== aroB (3-dehydroquinate synthase), Streptococcus pneumoniae ==

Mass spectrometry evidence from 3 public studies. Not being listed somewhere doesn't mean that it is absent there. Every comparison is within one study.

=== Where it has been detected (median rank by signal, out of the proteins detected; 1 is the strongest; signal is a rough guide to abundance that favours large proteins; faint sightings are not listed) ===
cultured cells | no. 410 of 1100 (3 studies, 290 to 700)

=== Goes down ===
in vivo-mimicking metal medium (IVM-CDM) vs standard CDM, in Streptococcus pneumoniae strain BHN100 cultured to exponential phase: 1.7-fold (n=3)
in vivo-mimicking metal medium (IVM-CDM) vs standard CDM, in Streptococcus pneumoniae strain BHN418 cultured to exponential phase: 1.6-fold (n=3)